== LOC100282849 Alanine aminotransferase5, Zea mays [A0A1D6GRB4] ==

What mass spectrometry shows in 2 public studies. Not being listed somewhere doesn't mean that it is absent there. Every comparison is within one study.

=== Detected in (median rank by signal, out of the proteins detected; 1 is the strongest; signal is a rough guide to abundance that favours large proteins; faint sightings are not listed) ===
callus	#450 of 1400 (1 study)
embryo	#630 of 1700 (1 study)

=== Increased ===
callus induced in culture from immature zygotic embryos of maize Tuxpeño VS-535 vs immature zygotic embryos of maize Tuxpeño VS-535 | callus induced from immature embryo (one month) vs immature embryo | 1.8x (n=3)
callus induced in culture from mature zygotic embryos of maize Tuxpeño VS-535 vs mature zygotic embryos of maize Tuxpeño VS-535 | callus induced from mature embryo (one month) vs mature embryo | 1.5x (n=3)
mature zygotic embryos of maize Tuxpeño VS-535 vs immature zygotic embryos of maize Tuxpeño VS-535 | mature embryo vs immature embryo | 1.7x (n=3)
roots of greenhouse-grown maize plants inoculated with Andropogon virginicus soil rhizobiota | drought (40% field capacity) vs ambient moisture (80% field capacity), both with autoclaved inoculum | 1.9x (n=3)